## ERG7 Lanosterol synthase ERG7 in Saccharomyces cerevisiae [P38604]

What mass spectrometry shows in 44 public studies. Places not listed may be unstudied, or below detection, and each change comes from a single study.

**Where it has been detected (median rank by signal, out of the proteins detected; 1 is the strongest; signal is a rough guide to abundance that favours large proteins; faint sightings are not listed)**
• cultured cells	#1800 of 3600 (37 studies, middle half 1500 to 2100)

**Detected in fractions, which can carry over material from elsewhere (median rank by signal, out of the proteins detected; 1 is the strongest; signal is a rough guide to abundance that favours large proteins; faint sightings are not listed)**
• cultured cells, insoluble fraction	#420 of 2800 (1 study)
• cultured cells, nucleus	#500 of 3400 (1 study)
• cultured cells, vacuolar membrane	#520 of 2600 (1 study)
• cultured cells, vacuoles	#590 of 2100 (1 study)
• cultured cells, chromatin	#1100 of 4000 (1 study)
• cultured cells, 1,000 g pellet	#1100 of 3900 (1 study)

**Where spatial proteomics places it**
• lipid droplet	yeast cells

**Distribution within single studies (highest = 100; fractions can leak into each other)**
• fractions of cultured cells: ER membranes, Rtn1 immunoisolation 100, crude membranes 13, whole 10, carbonate-washed membranes 10
• fractions of cultured cells: 1,000 g pellet 100, 3,000 g pellet 94, 6,000 g pellet 81, 24,000 g pellet 69, down to 78,000 g pellet 4

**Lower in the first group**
• nitrogen limitation (C/N 30) vs carbon limitation — Saccharomyces cerevisiae chemostat cultures at dilution rate 0.2 per hour — 1.4x (n=2)
• nitrogen limitation (C/N 50) vs carbon limitation — Saccharomyces cerevisiae chemostat cultures at dilution rate 0.2 per hour — 1.6x (n=2)
• 37 °C for 60 min vs 25 °C, Hsf1-depleted Msn2/4-deleted cells — Saccharomyces cerevisiae cells — 1.5x (n=3)
• Hsf1 depletion with Msn2/Msn4 deletion vs wild type, at 42 °C for 60 min — Saccharomyces cerevisiae cells — 3.7x (n=3)
• 37 °C vs 23 °C in wild type — mitochondria isolated from Saccharomyces cerevisiae YPH499 cells — 1.6x (n=4)

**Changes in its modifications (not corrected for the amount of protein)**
• T23 phosphorylation (P38604): nitrogen starvation vs exponential growth, wild type — Saccharomyces cerevisiae wild-type cells grown in synthetic dextrose complete medium — 1.7x lower (n=6)